## ndub-10 NADH dehydrogenase [ubiquinone] 1 beta subcomplex subunit 10 in Caenorhabditis elegans [Q93831]

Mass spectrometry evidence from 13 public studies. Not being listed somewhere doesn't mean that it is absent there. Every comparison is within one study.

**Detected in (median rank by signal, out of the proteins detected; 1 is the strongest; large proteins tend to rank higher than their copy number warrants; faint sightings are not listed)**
  whole animal | #450 of 4700 (2 studies, 260 to 640)
  whole organism | #480 of 4300 (4 studies, 170 to 1100)
  L4 larva | #380 of 1700 (1 study)
  intestine | #450 of 2200 (1 study)
  whole body | #640 of 1200 (3 studies, 310 to 820)
  whole worm | #890 of 1400 (1 study)

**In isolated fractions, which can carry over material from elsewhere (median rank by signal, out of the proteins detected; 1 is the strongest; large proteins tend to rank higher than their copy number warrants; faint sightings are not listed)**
  whole animal, polysomes | #160 of 2900 (1 study)
  whole animal, insoluble fraction | #530 of 3900 (1 study)

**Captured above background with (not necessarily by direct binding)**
  immunoprecipitates from wild-type Caenorhabditis elegans at day 5 of adulthood; anti-Lys48-linked polyubiquitin IP vs anti-FLAG control IP: quantified only in K48 polyUb IP (n=3)